Proteins secreted into liquid medium by Trichoderma harzianum CBS 226.95 without added salt

The beneficial root-associated fungus Trichoderma harzianum strain CBS 226.95 was grown alone for five days in liquid plant nutrient medium with no added NaCl. Proteins were recovered from the filtered culture medium. Trichoderma species secrete many hydrolytic enzymes that break down cell walls, and small proteins thought to help them interact with plant hosts.

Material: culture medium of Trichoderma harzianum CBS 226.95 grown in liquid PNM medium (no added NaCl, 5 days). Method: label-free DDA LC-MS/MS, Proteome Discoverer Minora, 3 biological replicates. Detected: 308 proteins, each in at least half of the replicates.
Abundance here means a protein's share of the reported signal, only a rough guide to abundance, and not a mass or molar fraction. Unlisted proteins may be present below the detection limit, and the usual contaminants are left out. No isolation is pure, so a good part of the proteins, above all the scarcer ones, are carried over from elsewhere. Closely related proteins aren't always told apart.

| Rank | Symbol | Description | Abundance (ppm) | Found in |
| --- | --- | --- | --- | --- |
| 1 | M431DRAFT_526221 | Peptidase S1 domain-containing protein | 120000 | 3/3 |
| 2 | M431DRAFT_511478 | Uncharacterized protein | 71000 | 3/3 |
| 3 | M431DRAFT_511404 | CFEM domain-containing protein | 54000 | 3/3 |
| 4 | M431DRAFT_296496 | Peptide hydrolase | 45000 | 3/3 |
| 5 | M431DRAFT_507284 | Peptidase A1 domain-containing protein | 28000 | 3/3 |
| 6 | M431DRAFT_15000 | Glycosidase | 26000 | 3/3 |
| 7 | M431DRAFT_86613 | Aminopeptidase | 24000 | 3/3 |
| 8 | M431DRAFT_494360 | Ubiquitin-like domain-containing protein | 21000 | 3/3 |
| 9 | M431DRAFT_9284 | Autophagy-related protein 27 | 19000 | 3/3 |
| 10 | M431DRAFT_1760 | SSCRP protein | 18000 | 3/3 |
| 11 | M431DRAFT_494007 | Peptidase M14 domain-containing protein | 18000 | 3/3 |
| 12 | M431DRAFT_520729 | Uncharacterized protein | 14000 | 3/3 |
| 13 | M431DRAFT_532417 | Carbohydrate-binding module family 24 protein | 13000 | 3/3 |
| 14 | M431DRAFT_514104 | Glycoside hydrolase family 64 protein | 13000 | 3/3 |
| 15 | M431DRAFT_477855 | WSC domain-containing protein | 12000 | 3/3 |
| 16 | M431DRAFT_294827 | Glycoside hydrolase family 55 protein | 12000 | 3/3 |
| 17 | M431DRAFT_101028 | Glycoside hydrolase family 18 protein | 11000 | 3/3 |
| 18 | M431DRAFT_503269 | Carbohydrate-binding module family 42 protein | 11000 | 3/3 |
| 19 | M431DRAFT_498809 | tripeptidyl-peptidase II | 11000 | 3/3 |
| 20 | M431DRAFT_150678 | Glycoside hydrolase family 16 protein | 11000 | 3/3 |
| 21 | M431DRAFT_147006 | Glucose-repressible protein | 10000 | 3/3 |
| 22 | M431DRAFT_74755 | Phospholipase A2 | 10000 | 3/3 |
| 23 | M431DRAFT_524327 | Lysozyme | 9500 | 3/3 |
| 24 | M431DRAFT_92095 | Conidiation-specific protein 10 | 9300 | 3/3 |
| 25 | M431DRAFT_124622 | Glycoside hydrolase family 18 protein | 9200 | 3/3 |
| 26 | M431DRAFT_36398 | Copper acquisition factor BIM1-like domain-containing protein | 8500 | 3/3 |
| 27 | M431DRAFT_72232 | Mannan endo-1,6-alpha-mannosidase | 7900 | 3/3 |
| 28 | M431DRAFT_489366 | Hydrophobin | 7800 | 3/3 |
| 29 | M431DRAFT_73177 | Carboxylic ester hydrolase | 7600 | 3/3 |
| 30 | M431DRAFT_143083 | Receptor L-domain domain-containing protein | 7200 | 3/3 |
| 31 | M431DRAFT_511763 | Extracellular metalloproteinase | 7100 | 3/3 |
| 32 | M431DRAFT_514267 | Peptidase M14 domain-containing protein | 6400 | 3/3 |
| 33 | M431DRAFT_74616 | Peptidase A1 domain-containing protein | 6200 | 3/3 |
| 34 | M431DRAFT_86843 | Tyrosinase copper-binding domain-containing protein | 5700 | 3/3 |
| 35 | M431DRAFT_498316 | Calmodulin | 5600 | 3/3 |
| 36 | M431DRAFT_487999 | alpha-1,2-Mannosidase | 5500 | 3/3 |
| 37 | M431DRAFT_71044 | Glycoside hydrolase family 71 protein | 5300 | 3/3 |
| 38 | M431DRAFT_529621 | Glycoside hydrolase family 18 protein | 5200 | 3/3 |
| 39 | M431DRAFT_482068 | GLEYA adhesin domain-containing protein | 5000 | 3/3 |
| 40 | M431DRAFT_477752 | Peptidase S8/S53 domain-containing protein | 5000 | 3/3 |
| 41 | M431DRAFT_70809 | Glycoside hydrolase family 132 protein | 4500 | 3/3 |
| 42 | M431DRAFT_149523 | Peptidase S8/S53 domain-containing protein | 4400 | 3/3 |
| 43 | M431DRAFT_84515 | Glutaminase A | 4400 | 3/3 |
| 44 | M431DRAFT_481512 | Neutral ceramidase | 4200 | 3/3 |
| 45 | M431DRAFT_484573 | CFEM domain-containing protein | 4000 | 3/3 |
| 46 | M431DRAFT_96797 | DUF1996 domain-containing protein | 4000 | 3/3 |
| 47 | M431DRAFT_72349 | Glycoside hydrolase family 17 protein | 3900 | 3/3 |
| 48 | M431DRAFT_97878 | Uncharacterized protein | 3900 | 3/3 |
| 49 | M431DRAFT_556268 | ribonuclease T1 | 3400 | 3/3 |
| 50 | M431DRAFT_92302 | Superoxide dismutase [Cu-Zn] | 3300 | 3/3 |
| 51 | M431DRAFT_510362 | Carbohydrate-binding module family 50 protein | 3300 | 3/3 |
| 52 | M431DRAFT_499226 | Aldehyde dehydrogenase | 3000 | 3/3 |
| 53 | M431DRAFT_80837 | superoxide dismutase | 2900 | 3/3 |
| 54 | M431DRAFT_10644 | GMC oxidoreductase | 2900 | 3/3 |
| 55 | M431DRAFT_504221 | Non-histone chromosomal protein 6 | 2800 | 3/3 |
| 56 | M431DRAFT_81377 | Carbohydrate esterase family 5 protein | 2700 | 3/3 |
| 57 | M431DRAFT_81392 | Glucoamylase | 2700 | 3/3 |
| 58 | M431DRAFT_511032 | Peptidase S8/S53 domain-containing protein | 2700 | 3/3 |
| 59 | M431DRAFT_98691 | Endo-chitosanase | 2600 | 3/3 |
| 60 | M431DRAFT_84435 | RlpA-like protein double-psi beta-barrel domain-containing protein | 2500 | 3/3 |
| 61 | M431DRAFT_121409 | Uncharacterized protein | 2500 | 3/3 |
| 62 | M431DRAFT_499264 | 1,3-beta-glucanosyltransferase | 2500 | 3/3 |
| 63 | M431DRAFT_85422 | 1,3-beta-glucanosyltransferase | 2500 | 3/3 |
| 64 | M431DRAFT_487382 | Glycoside hydrolase family 17 protein | 2300 | 3/3 |
| 65 | M431DRAFT_507042 | Uncharacterized protein | 2300 | 3/3 |
| 66 | M431DRAFT_496976 | WSC domain-containing protein | 2200 | 3/3 |
| 67 | M431DRAFT_525334 | Carbohydrate-binding module family 24 protein | 2200 | 3/3 |
| 68 | M431DRAFT_70849 | Cyanovirin-N domain-containing protein | 2100 | 3/3 |
| 69 | M431DRAFT_506423 | Peptidase S1 domain-containing protein | 2100 | 3/3 |
| 70 | M431DRAFT_98109 | Histone H2B | 2000 | 3/3 |
| 71 | M431DRAFT_3099 | Uncharacterized protein | 2000 | 3/3 |
| 72 | katG | Catalase-peroxidase | 2000 | 3/3 |
| 73 | M431DRAFT_506581 | Glyceraldehyde-3-phosphate dehydrogenase | 1900 | 3/3 |
| 74 | M431DRAFT_510027 | Actin | 1900 | 3/3 |
| 75 | M431DRAFT_485240 | Glycoside hydrolase family 30 protein | 1800 | 3/3 |
| 76 | M431DRAFT_505052 | Uncharacterized protein | 1700 | 3/3 |
| 77 | M431DRAFT_150179 | 1,3-beta-glucanosyltransferase | 1700 | 3/3 |
| 78 | M431DRAFT_501007 | Bulb-type lectin domain-containing protein | 1700 | 3/3 |
| 79 | M431DRAFT_509274 | ATP synthase subunit alpha | 1500 | 3/3 |
| 80 | M431DRAFT_501003 | Peptide hydrolase | 1500 | 3/3 |
| 81 | M431DRAFT_49445 | Glycoside hydrolase family 17 protein | 1500 | 3/3 |
| 82 | M431DRAFT_76434 | Enolase | 1400 | 3/3 |
| 83 | M431DRAFT_939 | Glycoside hydrolase family 23 protein | 1400 | 3/3 |
| 84 | M431DRAFT_7107 | Calcineurin subunit B | 1400 | 3/3 |
| 85 | M431DRAFT_88799 | Glycoside hydrolase family 28 protein | 1400 | 3/3 |
| 86 | M431DRAFT_12369 | 10 kDa heat shock protein, mitochondrial | 1300 | 3/3 |
| 87 | M431DRAFT_503484 | Glycoside hydrolase family 23 protein | 1300 | 3/3 |
| 88 | M431DRAFT_12328 | Elongation factor 1-alpha | 1300 | 3/3 |
| 89 | M431DRAFT_97524 | Ricin B lectin domain-containing protein | 1300 | 3/3 |
| 90 | M431DRAFT_931 | Gamma interferon inducible lysosomal thiol reductase GILT | 1200 | 3/3 |
| 91 | M431DRAFT_83158 | Glycoside hydrolase family 115 protein | 1200 | 3/3 |
| 92 | M431DRAFT_77370 | Protein disulfide-isomerase | 1200 | 3/3 |
| 93 | M431DRAFT_511595 | Malate dehydrogenase | 1200 | 3/3 |
| 94 | RPS1 | 40S ribosomal protein S1 | 1100 | 3/3 |
| 95 | M431DRAFT_487539 | Cupin type-1 domain-containing protein | 1100 | 3/3 |
| 96 | M431DRAFT_502238 | Uncharacterized protein | 1000 | 3/3 |
| 97 | M431DRAFT_503276 | Elongation factor 2 | 900 | 3/3 |
| 98 | M431DRAFT_499175 | Heat shock 70 kDa protein | 880 | 3/3 |
| 99 | M431DRAFT_129594 | Glycoside hydrolase family 55 protein | 880 | 3/3 |
| 100 | M431DRAFT_509413 | Phosphatidylinositol-specific phospholipase C X domain-containing protein | 860 | 3/3 |
| 101 | M431DRAFT_497892 | Transaldolase | 860 | 3/3 |
| 102 | M431DRAFT_93268 | Lysophospholipase | 860 | 3/3 |
| 103 | M431DRAFT_500840 | FAD-binding PCMH-type domain-containing protein | 830 | 3/3 |
| 104 | M431DRAFT_77214 | Beta-glucosidase | 830 | 3/3 |
| 105 | M431DRAFT_513423 | 40S ribosomal protein S3 | 830 | 3/3 |
| 106 | M431DRAFT_484754 | 60S acidic ribosomal protein P2 | 820 | 3/3 |
| 107 | M431DRAFT_387037 | Cytochrome c oxidase subunit | 800 | 3/3 |
| 108 | M431DRAFT_4767 | RRM domain-containing protein | 770 | 3/3 |
| 109 | M431DRAFT_334779 | SSD domain-containing protein | 750 | 3/3 |
| 110 | M431DRAFT_116473 | Small ribosomal subunit protein uS17 N-terminal domain-containing protein | 730 | 3/3 |
| 111 | M431DRAFT_488030 | Glycoside hydrolase family 18 protein | 720 | 3/3 |
| 112 | M431DRAFT_398162 | Peptidyl-prolyl cis-trans isomerase | 720 | 3/3 |
| 113 | M431DRAFT_507454 | Neutral protease 2 | 680 | 3/3 |
| 114 | M431DRAFT_100314 | FAS1 domain-containing protein | 680 | 3/3 |
| 115 | M431DRAFT_479664 | Glycoside hydrolase family 81 protein | 670 | 3/3 |
| 116 | M431DRAFT_510819 | Histone H4 | 670 | 3/3 |
| 117 | M431DRAFT_84143 | Glycoside hydrolase family 92 protein | 660 | 3/3 |
| 118 | M431DRAFT_3298 | Non-reducing end beta-L-arabinofuranosidase-like GH127 middle domain-containing protein | 660 | 3/3 |
| 119 | M431DRAFT_84648 | Glycoside hydrolase family 55 protein | 650 | 3/3 |
| 120 | M431DRAFT_505568 | Formate dehydrogenase | 650 | 3/3 |
| 121 | M431DRAFT_123184 | 1,3-beta-glucanosyltransferase | 640 | 3/3 |
| 122 | M431DRAFT_503899 | ADP/ATP translocase | 630 | 3/3 |
| 123 | M431DRAFT_507747 | Cytochrome b5 heme-binding domain-containing protein | 620 | 3/3 |
| 124 | M431DRAFT_77405 | Lytic polysaccharide monooxygenase | 620 | 3/3 |
| 125 | M431DRAFT_95636 | D-arabinono-1,4-lactone oxidase | 610 | 3/3 |
| 126 | M431DRAFT_81081 | Endoplasmic reticulum chaperone BiP | 600 | 3/3 |
| 127 | M431DRAFT_505436 | Nucleoside diphosphate kinase | 590 | 3/3 |
| 128 | M431DRAFT_92805 | Peptidase M6-like domain-containing protein | 590 | 3/3 |
| 129 | M431DRAFT_504610 | Beta-glucosidase | 570 | 3/3 |
| 130 | M431DRAFT_512173 | Uncharacterized protein | 570 | 3/3 |
| 131 | M431DRAFT_110777 | Peptidase S8/S53 domain-containing protein | 560 | 3/3 |
| 132 | M431DRAFT_496107 | AB hydrolase-1 domain-containing protein | 540 | 3/3 |
| 133 | M431DRAFT_76397 | Beta-hexosaminidase | 540 | 3/3 |
| 134 | M431DRAFT_78486 | Uncharacterized protein | 520 | 3/3 |
| 135 | M431DRAFT_504998 | Uncharacterized protein | 510 | 3/3 |
| 136 | M431DRAFT_3666 | Inorganic pyrophosphatase | 510 | 3/3 |
| 137 | M431DRAFT_513493 | Peptidase M20 dimerisation domain-containing protein | 490 | 3/3 |
| 138 | M431DRAFT_490551 | 5-methyltetrahydropteroyltriglutamate--homocysteine S-methyltransferase | 480 | 3/3 |
| 139 | M431DRAFT_89502 | Glycoside hydrolase family 24 protein | 470 | 3/3 |
| 140 | M431DRAFT_505895 | Glycoside hydrolase family 18 protein | 460 | 3/3 |
| 141 | M431DRAFT_497467 | Carbohydrate-binding module family 50 protein | 460 | 3/3 |
| 142 | M431DRAFT_259852 | DUF4097 domain-containing protein | 460 | 3/3 |
| 143 | M431DRAFT_8011 | Putative 5'-nucleotidase C-terminal domain-containing protein | 460 | 3/3 |
| 144 | M431DRAFT_496894 | Elongation factor 1-gamma 1 | 460 | 3/3 |
| 145 | M431DRAFT_77441 | Uncharacterized protein | 450 | 3/3 |
| 146 | M431DRAFT_4618 | GmrSD restriction endonucleases C-terminal domain-containing protein | 440 | 3/3 |
| 147 | M431DRAFT_503960 | 40S ribosomal protein S18 | 440 | 3/3 |
| 148 | M431DRAFT_484915 | Uncharacterized protein | 410 | 3/3 |
| 149 | M431DRAFT_91294 | 40S ribosomal protein S17 | 410 | 3/3 |
| 150 | M431DRAFT_484109 | Carbohydrate-binding module family 1 protein | 410 | 3/3 |
| 151 | M431DRAFT_513641 | Agmatine deiminase | 380 | 3/3 |
| 152 | M431DRAFT_109468 | Cutinase | 380 | 3/3 |
| 153 | M431DRAFT_8151 | Adenosylhomocysteinase | 380 | 3/3 |
| 154 | M431DRAFT_111064 | Carbohydrate-binding module family 18 protein | 370 | 3/3 |
| 155 | M431DRAFT_133058 | Acid phosphatase | 360 | 3/3 |
| 156 | M431DRAFT_156425 | Inhibitor I9 domain-containing protein | 360 | 3/3 |
| 157 | M431DRAFT_510668 | ATP synthase subunit beta | 360 | 3/3 |
| 158 | M431DRAFT_506888 | Glycoside hydrolase family 92 protein | 350 | 2/3 |
| 159 | M431DRAFT_112874 | Glycoside hydrolase family 55 protein | 350 | 3/3 |
| 160 | M431DRAFT_492101 | DUF1996 domain-containing protein | 340 | 3/3 |
| 161 | M431DRAFT_148026 | Glycoside hydrolase family 18 protein | 340 | 3/3 |
| 162 | M431DRAFT_2738 | Glycoside hydrolase family 16 protein | 340 | 3/3 |
| 163 | M431DRAFT_5722 | non-chaperonin molecular chaperone ATPase | 330 | 3/3 |
| 164 | M431DRAFT_99501 | EthD domain-containing protein | 310 | 3/3 |
| 165 | M431DRAFT_493102 | Peptidase M24 domain-containing protein | 310 | 3/3 |
| 166 | M431DRAFT_16405 | Glycoside hydrolase family 2 protein | 300 | 3/3 |
| 167 | M431DRAFT_491834 | Glycoside hydrolase family 17 protein | 290 | 3/3 |
| 168 | M431DRAFT_509414 | QI74 protein | 280 | 3/3 |
| 169 | M431DRAFT_99912 | Large ribosomal subunit protein uL15 | 280 | 3/3 |
| 170 | M431DRAFT_99736 | Glycoside hydrolase family 3 protein | 270 | 3/3 |
| 171 | M431DRAFT_154042 | Histone H2A | 270 | 3/3 |
| 172 | M431DRAFT_507028 | 60S ribosomal protein L23 | 270 | 3/3 |
| 173 | M431DRAFT_483014 | WSC domain-containing protein | 270 | 3/3 |
| 174 | M431DRAFT_126202 | Amidohydrolase 3 domain-containing protein | 270 | 3/3 |
| 175 | M431DRAFT_336912 | GTP-binding protein ypt1 | 260 | 3/3 |
| 176 | M431DRAFT_509960 | Large ribosomal subunit protein uL4 C-terminal domain-containing protein | 260 | 3/3 |
| 177 | M431DRAFT_503028 | Uncharacterized protein | 240 | 3/3 |
| 178 | M431DRAFT_74398 | ATP-dependent RNA helicase eIF4A | 240 | 3/3 |
| 179 | M431DRAFT_93459 | Histidine kinase/HSP90-like ATPase domain-containing protein | 240 | 3/3 |
| 180 | M431DRAFT_512176 | Mitochondrial thiamine pyrophosphate carrier 1 | 240 | 3/3 |
| 181 | M431DRAFT_512244 | Ras-related protein Rab-11B | 230 | 3/3 |
| 182 | M431DRAFT_446821 | Cell wall protein | 230 | 3/3 |
| 183 | M431DRAFT_514005 | Thioredoxin domain-containing protein | 230 | 3/3 |
| 184 | M431DRAFT_510364 | Uncharacterized protein | 220 | 3/3 |
| 185 | M431DRAFT_502368 | Uncharacterized protein | 220 | 3/3 |
| 186 | M431DRAFT_518654 | Elongation factor 3 | 220 | 3/3 |
| 187 | M431DRAFT_492906 | 3-phytase | 210 | 3/3 |
| 188 | M431DRAFT_503429 | Eukaryotic translation initiation factor 5A | 210 | 3/3 |
| 189 | M431DRAFT_9834 | Glycoside hydrolase family 125 protein | 210 | 3/3 |
| 190 | M431DRAFT_502634 | Peptidase A1 domain-containing protein | 210 | 3/3 |
| 191 | M431DRAFT_313 | Glycoside hydrolase family 17 protein | 210 | 3/3 |
| 192 | M431DRAFT_71613 | Glycoside hydrolase family 3 protein | 210 | 3/3 |
| 193 | M431DRAFT_76895 | Tubulin alpha chain | 210 | 2/3 |
| 194 | M431DRAFT_504615 | PABS domain-containing protein | 210 | 3/3 |
| 195 | M431DRAFT_505020 | 6,7-dimethyl-8-ribityllumazine synthase | 210 | 3/3 |
| 196 | M431DRAFT_506446 | WSC domain-containing protein | 200 | 3/3 |
| 197 | M431DRAFT_6702 | Peptidase A1 domain-containing protein | 200 | 3/3 |
| 198 | M431DRAFT_96491 | Glycoside hydrolase family 31 protein | 200 | 3/3 |
| 199 | M431DRAFT_77966 | Uncharacterized protein | 190 | 3/3 |
| 200 | M431DRAFT_294397 | AB hydrolase-1 domain-containing protein | 190 | 3/3 |
| 201 | M431DRAFT_511791 | Amidase domain-containing protein | 190 | 3/3 |
| 202 | M431DRAFT_506847 | Uncharacterized protein | 180 | 3/3 |
| 203 | M431DRAFT_504014 | ATPase inhibitor, mitochondrial | 180 | 3/3 |
| 204 | M431DRAFT_495853 | RRM domain-containing protein | 180 | 3/3 |
| 205 | M431DRAFT_489901 | Glycoside hydrolase family 92 protein | 180 | 3/3 |
| 206 | M431DRAFT_502511 | CREG-like beta-barrel domain-containing protein | 180 | 3/3 |
| 207 | M431DRAFT_118208 | 40S ribosomal protein S19 | 170 | 3/3 |
| 208 | M431DRAFT_481164 | LEA domain-containing protein | 170 | 2/3 |
| 209 | M431DRAFT_91349 | Ketoreductase (KR) domain-containing protein | 170 | 3/3 |
| 210 | M431DRAFT_505837 | FAD/NAD(P)-binding domain-containing protein | 170 | 3/3 |
| 211 | M431DRAFT_507187 | Uncharacterized protein | 170 | 3/3 |
| 212 | M431DRAFT_480229 | Glutathione reductase | 160 | 3/3 |
| 213 | M431DRAFT_477096 | Peroxiredoxin | 160 | 3/3 |
| 214 | M431DRAFT_503630 | Pyruvate carboxylase | 160 | 3/3 |
| 215 | M431DRAFT_132526 | Phosphatidylglycerol/phosphatidylinositol transfer protein | 160 | 3/3 |
| 216 | M431DRAFT_144302 | Cell wall protein | 160 | 3/3 |
| 217 | M431DRAFT_133914 | Carboxypeptidase | 160 | 3/3 |
| 218 | M431DRAFT_494901 | Cytochrome b5 heme-binding domain-containing protein | 150 | 3/3 |
| 219 | M431DRAFT_517840 | Sm protein B | 150 | 2/3 |
| 220 | M431DRAFT_75372 | Peptidase M20 dimerisation domain-containing protein | 150 | 3/3 |
| 221 | M431DRAFT_117756 | Lactoylglutathione lyase | 150 | 3/3 |
| 222 | M431DRAFT_491091 | SsDNA binding protein | 150 | 3/3 |
| 223 | M431DRAFT_502809 | Uncharacterized protein | 140 | 2/3 |
| 224 | M431DRAFT_512174 | Metallo-beta-lactamase domain-containing protein | 140 | 3/3 |
| 225 | M431DRAFT_491018 | 2-(3-amino-3-carboxypropyl)histidine synthase subunit 1 | 140 | 3/3 |
| 226 | M431DRAFT_504958 | Carbohydrate-binding module family 48 protein | 140 | 3/3 |
| 227 | M431DRAFT_531589 | Peptide hydrolase | 140 | 3/3 |
| 228 | M431DRAFT_493787 | 40S ribosomal protein S21 | 130 | 3/3 |
| 229 | M431DRAFT_511848 | Uncharacterized protein | 130 | 3/3 |
| 230 | M431DRAFT_92837 | Large ribosomal subunit protein eL14 domain-containing protein | 130 | 3/3 |
| 231 | M431DRAFT_17170 | FAD-binding PCMH-type domain-containing protein | 130 | 3/3 |
| 232 | M431DRAFT_3010 | Peptidase A1 domain-containing protein | 130 | 3/3 |
| 233 | M431DRAFT_506126 | Cell division control protein 73 C-terminal domain-containing protein | 120 | 3/3 |
| 234 | M431DRAFT_502777 | Nascent polypeptide-associated complex subunit beta | 120 | 3/3 |
| 235 | M431DRAFT_106205 | 60S acidic ribosomal protein P0 | 120 | 3/3 |
| 236 | M431DRAFT_497412 | Glucose-6-phosphate isomerase | 120 | 3/3 |
| 237 | M431DRAFT_91073 | Phosphatidylinositol-specific phospholipase C X domain-containing protein | 120 | 3/3 |
| 238 | M431DRAFT_145656 | 40S ribosomal protein S14 | 120 | 3/3 |
| 239 | M431DRAFT_265322 | Nuclease S1 | 120 | 2/3 |
| 240 | M431DRAFT_510202 | Phosphoglycerate kinase | 120 | 3/3 |
| 241 | M431DRAFT_93324 | 5'-nucleotidase | 110 | 2/3 |
| 242 | M431DRAFT_527727 | Carbohydrate-binding module family 32 protein | 110 | 3/3 |
| 243 | M431DRAFT_513937 | 6-phosphogluconate dehydrogenase, decarboxylating | 110 | 3/3 |
| 244 | M431DRAFT_495454 | HMG box domain-containing protein | 110 | 3/3 |
| 245 | M431DRAFT_48042 | Ribosomal protein L22e | 110 | 3/3 |
| 246 | M431DRAFT_508689 | Glucanase | 100 | 3/3 |
| 247 | M431DRAFT_508260 | Ketol-acid reductoisomerase, mitochondrial | 100 | 3/3 |
| 248 | M431DRAFT_522831 | Probable dipeptidyl-aminopeptidase B | 100 | 3/3 |
| 249 | M431DRAFT_100403 | Thioredoxin domain-containing protein | 100 | 3/3 |
| 250 | M431DRAFT_478067 | 1,3-beta-glucanosyltransferase | 100 | 3/3 |
| 251 | M431DRAFT_126387 | FAD-binding PCMH-type domain-containing protein | 100 | 3/3 |
| 252 | M431DRAFT_506307 | CAP20-virulence factor | 99 | 3/3 |
| 253 | M431DRAFT_496179 | Deoxyuridine 5'-triphosphate nucleotidohydrolase | 98 | 3/3 |
| 254 | M431DRAFT_156231 | Uncharacterized protein | 95 | 3/3 |
| 255 | M431DRAFT_540370 | Glycoside hydrolase family 89 protein | 92 | 3/3 |
| 256 | M431DRAFT_480024 | Peptidase M3A/M3B catalytic domain-containing protein | 91 | 3/3 |
| 257 | M431DRAFT_1511 | Hyaluronan/mRNA-binding protein domain-containing protein | 88 | 3/3 |
| 258 | M431DRAFT_489504 | Iron-sulfur cluster biogenesis chaperone, mitochondrial | 87 | 2/3 |
| 259 | M431DRAFT_484516 | Cytochrome c oxidase polypeptide V | 87 | 3/3 |
| 260 | M431DRAFT_504078 | Glycoside hydrolase family 3 protein | 85 | 2/3 |
| 261 | M431DRAFT_509116 | Uncharacterized protein | 85 | 3/3 |
| 262 | M431DRAFT_510045 | Cytochrome c oxidase subunit 6, mitochondrial | 84 | 3/3 |
| 263 | M431DRAFT_509258 | GTP-binding nuclear protein | 81 | 3/3 |
| 264 | M431DRAFT_507873 | Xanthan lyase | 75 | 3/3 |
| 265 | M431DRAFT_491874 | Mitochondrial outer membrane protein porin | 75 | 2/3 |
| 266 | M431DRAFT_484147 | Beta-hexosaminidase | 69 | 3/3 |
| 267 | M431DRAFT_6488 | 60S ribosomal protein L11 | 66 | 3/3 |
| 268 | M431DRAFT_8256 | Putative 5'-nucleotidase C-terminal domain-containing protein | 66 | 3/3 |
| 269 | M431DRAFT_486760 | Alkaline phosphatase | 64 | 2/3 |
| 270 | M431DRAFT_124624 | Carbohydrate-binding module family 50 protein | 63 | 3/3 |
| 271 | M431DRAFT_71052 | Plant basic secretory protein | 61 | 3/3 |
| 272 | M431DRAFT_118149 | Dipeptidyl-peptidase V | 58 | 2/3 |
| 273 | M431DRAFT_6755 | Translation elongation factor EF1B beta/delta subunit guanine nucleotide exchange domain-containing protein | 57 | 2/3 |
| 274 | M431DRAFT_75586 | Tricalbin | 53 | 2/3 |
| 275 | M431DRAFT_6416 | Dipeptidyl peptidase 3 | 53 | 2/3 |
| 276 | M431DRAFT_501445 | Malate dehydrogenase | 51 | 2/3 |
| 277 | M431DRAFT_506592 | Cofilin | 49 | 3/3 |
| 278 | M431DRAFT_124992 | Cell division control protein 48 | 49 | 3/3 |
| 279 | M431DRAFT_81741 | Uncharacterized protein | 48 | 3/3 |
| 280 | M431DRAFT_96134 | 4-aminobutyrate aminotransferase | 48 | 3/3 |
| 281 | M431DRAFT_87312 | ADP-ribosylation factor | 48 | 3/3 |
| 282 | M431DRAFT_503773 | aspartyl aminopeptidase | 47 | 2/3 |
| 283 | M431DRAFT_481697 | 40S ribosomal protein S24 | 46 | 3/3 |
| 284 | M431DRAFT_502570 | Glycoside hydrolase family 2 protein | 46 | 3/3 |
| 285 | M431DRAFT_100611 | Large ribosomal subunit protein uL23 N-terminal domain-containing protein | 45 | 2/3 |
| 286 | M431DRAFT_482878 | Endonuclease/exonuclease/phosphatase domain-containing protein | 41 | 3/3 |
| 287 | M431DRAFT_505670 | Cytochrome b5 heme-binding domain-containing protein | 39 | 2/3 |
| 288 | M431DRAFT_510302 | FAD dependent oxidoreductase domain-containing protein | 38 | 3/3 |
| 289 | M431DRAFT_506053 | Tubulin beta chain | 37 | 3/3 |
| 290 | M431DRAFT_77791 | CENP-V/GFA domain-containing protein | 37 | 3/3 |
| 291 | M431DRAFT_505188 | 14-3-3 domain-containing protein | 36 | 2/3 |
| 292 | M431DRAFT_503477 | Dopa 4,5-dioxygenase | 32 | 2/3 |
| 293 | M431DRAFT_496949 | hydroxyacylglutathione hydrolase | 32 | 3/3 |
| 294 | M431DRAFT_512833 | NADP-dependent oxidoreductase domain-containing protein | 30 | 3/3 |
| 295 | M431DRAFT_485868 | Citrate synthase | 29 | 2/3 |
| 296 | M431DRAFT_513105 | Aconitate hydratase, mitochondrial | 27 | 3/3 |
| 297 | M431DRAFT_478184 | 14-3-3 domain-containing protein | 25 | 3/3 |
| 298 | M431DRAFT_505297 | Peptidase C51 domain-containing protein | 25 | 2/3 |
| 299 | M431DRAFT_90012 | Glutamate dehydrogenase | 23 | 2/3 |
| 300 | M431DRAFT_141171 | 2,3-bisphosphoglycerate-independent phosphoglycerate mutase | 22 | 3/3 |
| 301 | M431DRAFT_484202 | Carboxypeptidase | 21 | 3/3 |
| 302 | M431DRAFT_91773 | Beta-xylanase | 19 | 2/3 |
| 303 | M431DRAFT_483904 | ATP-dependent RNA helicase DED1 | 18 | 3/3 |
| 304 | M431DRAFT_118476 | Uncharacterized protein | 16 | 3/3 |
| 305 | M431DRAFT_9252 | Carboxylic ester hydrolase | 14 | 2/3 |
| 306 | M431DRAFT_504145 | Acid phosphatase | 14 | 2/3 |
| 307 | M431DRAFT_487386 | Uncharacterized protein | 12 | 2/3 |
| 308 | M431DRAFT_504919 | Large ribosomal subunit protein uL18 C-terminal eukaryotes domain-containing protein | 12 | 2/3 |

Secreted proteases dominate: S1, A1, M14 and S8/S53 peptidases and aminopeptidases. Many glycoside hydrolases that act on fungal cell-wall glucans and chitin are also present (families 16, 17, 18, 55, 64, 71 and 132). CFEM- and WSC-domain proteins, a hydrophobin and a small secreted cysteine-rich protein round out a typical filamentous-fungus secretome.